== Macaca fascicularis SFN – 14-3-3 protein sigma [A0A2K5UH26] ==

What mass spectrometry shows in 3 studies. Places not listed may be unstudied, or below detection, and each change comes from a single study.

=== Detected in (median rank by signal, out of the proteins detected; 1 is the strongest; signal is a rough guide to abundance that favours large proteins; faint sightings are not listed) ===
* liver — #330 of 4300 (1 study)
* cerebrospinal fluid — #200 of 640 (1 study)

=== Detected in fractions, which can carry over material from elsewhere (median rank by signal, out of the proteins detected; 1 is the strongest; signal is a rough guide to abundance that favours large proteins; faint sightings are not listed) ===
* cerebral cortex, synaptosomes — #98 of 7900 (1 study)